## Pseudomonas aeruginosa PA4496 Probable binding protein component of ABC transporter [Q9HVS5]

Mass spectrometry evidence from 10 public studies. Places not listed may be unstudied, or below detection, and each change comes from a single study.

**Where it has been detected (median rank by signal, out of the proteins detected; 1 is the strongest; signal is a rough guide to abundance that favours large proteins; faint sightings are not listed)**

cultured cells (Pseudomonas aeruginosa with Pseudomonas phage WCHPA-P1): #820 of 3400 (1 study)
cultured cells: #860 of 3300 (7 studies, 150 to 1700)
cultured cells (Pseudomonas aeruginosa with Pseudomonas phage phiKZ): #1800 of 3000 (2 studies, 1700 to 1800)

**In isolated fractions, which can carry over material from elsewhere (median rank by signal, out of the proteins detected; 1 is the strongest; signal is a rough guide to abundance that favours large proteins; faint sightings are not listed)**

cultured cells, culture medium: #170 of 590 (1 study)

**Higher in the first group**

hydrogen peroxide (2 h) vs untreated 2 h control, in Pseudomonas aeruginosa clinical isolate LESB58 grown in cation-adjusted Mueller-Hinton broth: 13× (n=4)

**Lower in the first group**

piperacillin (4 h) vs untreated 4 h control, in Pseudomonas aeruginosa clinical isolate LESB58 grown in cation-adjusted Mueller-Hinton broth: 4.5× (n=4)
oxaborole-resistant mutant 5 vs wild type, in Pseudomonas aeruginosa cultured in LB medium to early stationary phase: 1.5× (n=4)
oxaborole-resistant mutant 10 vs wild type, in Pseudomonas aeruginosa cultured in LB medium to early stationary phase: 1.5× (n=4)
oxaborole-resistant mutant 11 vs wild type, in Pseudomonas aeruginosa cultured in LB medium to early stationary phase: 2× (n=4)